ESAG4-GFP pull-down from Trypanosoma brucei bloodstream forms compared with untagged parental cells

ESAG4 is a receptor-type adenylate cyclase that makes cAMP in the flagellum of the African trypanosome, and it is particularly abundant in the bloodstream stage that lives in the mammalian host. To find proteins that associate with it, ESAG4 fused to GFP was captured from bloodstream-form Trypanosoma brucei MiTat 1.2 13-90 lysates using a GFP nanobody on beads. Identical pull-downs from the parental line, which lacks a GFP-tagged protein, show what binds the beads nonspecifically. The study's main interest is the cyclic AMP response protein CARP3, which binds several adenylate cyclase isoforms at the flagellar tip and regulates their abundance.

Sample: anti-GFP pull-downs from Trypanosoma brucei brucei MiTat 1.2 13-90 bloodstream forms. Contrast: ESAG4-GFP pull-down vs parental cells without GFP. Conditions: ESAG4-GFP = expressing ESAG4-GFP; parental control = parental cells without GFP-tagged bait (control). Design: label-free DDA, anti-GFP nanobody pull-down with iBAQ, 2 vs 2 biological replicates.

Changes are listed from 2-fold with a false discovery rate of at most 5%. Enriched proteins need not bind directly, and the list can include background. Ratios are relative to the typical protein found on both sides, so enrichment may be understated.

Of 220 proteins compared, 42 were enriched.

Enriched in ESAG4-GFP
gene_name	accession	protein_name	factor	consistent_replicates
Tb427.BES56.6	Tb427.BES56.6	receptor-type adenylate cyclase, putative	1100-fold	2/2
Tb427tmp.02.5500	Tb427tmp.02.5500-t26_1-p1	glucose-regulated protein 78, putative	300-fold	2/2
Tb427.BES40.4	Tb427.BES98.3	expression site-associated gene 5 (ESAG5, pseudogene), putative	140-fold	2/2
Tb427tmp.160.3090	Tb427tmp.160.3090-t26_1-p1	heat shock protein, putative	98-fold	2/2
Tb427tmp.01.3110	Tb427tmp.01.3110-t26_1-p1	heat shock protein 70	40-fold	2/2
Tb427tmp.01.0490	Tb427tmp.01.0490-t26_1-p1	hypothetical protein, conserved	36-fold	2/2
Tb427.03.1840	Tb427.03.1840-t26_1-p1	3-oxo-5-alpha-steroid 4-dehydrogenase, putative	20-fold	2/2
Tb427.BES40.22	Tb427.BES40.22	variant surface glycoprotein (VSG)	15-fold	2/2
Tb427tmp.211.1750	Tb427tmp.211.1750-t26_1-p1	mitochondrial carrier protein, putative	14-fold	2/2
Tb427.02.2970	Tb427.02.2970-t26_1-p1	mitochondrial carrier protein, putative	13-fold	2/2
Tb427tmp.211.0620	Tb427tmp.211.0620-t26_1-p1	actin A	13-fold	2/2
Tb427.10.12840	Tb427.10.12840-t26_1-p1	mitochondrial 2-oxoglutarate/malate carrier protein, putative	12-fold	2/2
Tb427.10.12960	Tb427.10.12960-t26_1-p1	ras-related protein rab-5	9-fold	2/2
Tb427.07.2140	Tb427.07.2140-t26_1-p1	hypothetical protein	8.8-fold	2/2
Tb427.03.1120	Tb427.03.1120-t26_1-p1	GTP-binding nuclear protein rtb2, putative	8.8-fold	2/2
Tb427tmp.01.1680	Tb427tmp.01.1680-t26_1-p1	polyubiquitin, putative	7.2-fold	2/2
Tb427.05.3810	Tb427.05.3810-t26_1-p1	OMPDCase-OPRTase, putative	7-fold	2/2
Tb427tmp.211.0540	Tb427tmp.211.0540-t26_1-p1	fructose-1,6-bisphosphatase	5.4-fold	2/2
Tb427tmp.02.0750	Tb427tmp.02.0750-t26_1-p1	T-complex protein 1, zeta subunit, putative	4.3-fold	2/2
Tb427tmp.01.3180	Tb427tmp.01.3180-t26_1-p1	activated protein kinase c receptor	3.9-fold	2/2
Tb427.10.2890	Tb427.10.2890-t26_1-p1	enolase	3.8-fold	2/2
Tb427.02.2520	Tb427.02.2520-t26_1-p1	hypothetical protein, conserved	3.4-fold	2/2
Tb427tmp.211.3590	Tb427tmp.211.3590-t26_1-p1	glycerol kinase, glycosomal	3.3-fold	2/2
Tb427.02.5800	Tb427.02.5800-t26_1-p1	sedoheptulose-1,7-bisphosphatase	2.9-fold	2/2
Tb427.10.13180	Tb427.10.13180-t26_1-p1	hypothetical protein, conserved	2.8-fold	2/2
Tb427tmp.211.1655	Tb427tmp.211.1655-t26_1-p1	hypothetical protein, conserved	2.5-fold	2/2
Tb427.10.3990	Tb427.10.3990-t26_1-p1		2.4-fold	2/2
Tb427.10.2100	Tb427.10.2100-t26_1-p1	EF-1-alpha	2.1-fold	2/2

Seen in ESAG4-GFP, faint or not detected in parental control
symbol	accession	protein_name	replicates_detected
Tb427.10.2430	Tb427.10.2430-t26_1-p1	receptor-type adenylate cyclase GRESAG 4, putative	2/2
Tb427.04.2530	Tb427.04.2530-t26_1-p1	hypothetical protein, conserved	2/2
Tb427.08.7270	Tb427.08.7270-t26_1-p1	hypothetical protein, conserved	2/2
H25N7.21	Tb427.BES40.8	Expression site-associated gene 12 (ESAG12) protein	2/2
H25N7.20	Tb427.BES40.7	receptor-type adenylate cyclase, putative	2/2
Tb427tmp.03.0580	Tb427tmp.03.0580-t26_1-p1	unspecified product	2/2
Tb427tmp.02.5080	Tb427tmp.02.5080-t26_1-p1	hypothetical protein, conserved	2/2
Tb427tmp.02.2960	Tb427tmp.02.2960-t26_1-p1	mitochondrial carrier protein, putative	2/2
Tb427tmp.01.8480	Tb427tmp.01.8480-t26_1-p1	chaperone protein DNAj, putative	2/2
Tb427.06.2320	Tb427.06.2320-t26_1-p1	hypothetical protein, conserved	2/2
Tb427.BES15.5	Tb427.BES126.9	expression site-associated gene 3 (ESAG3, pseudogene), putative	2/2
Tb427.07.300	Tb427.07.300-t26_1-p1	UDP-Gal or UDP-GlcNAc-dependent glycosyltransferase, putative	2/2
Tb427.08.7980	Tb427.08.7980-t26_1-p1	vacuolar-type proton translocating pyrophosphatase 1	2/2
Tb427.03.4080	Tb427.03.4080-t26_1-p1	hypothetical protein, conserved	2/2

The most strongly enriched protein is a receptor-type adenylate cyclase encoded in a bloodstream expression site. ESAG4 exists as several near-identical copies, so the bait's peptides can be assigned to another copy. Other receptor-type adenylate cyclases, including a GRESAG4 family member, appear only with the bait, which fits the tendency of these enzymes to form dimers, while the ER chaperone BiP and HSP70-family proteins probably reflect folding of the tagged membrane protein rather than signalling partners.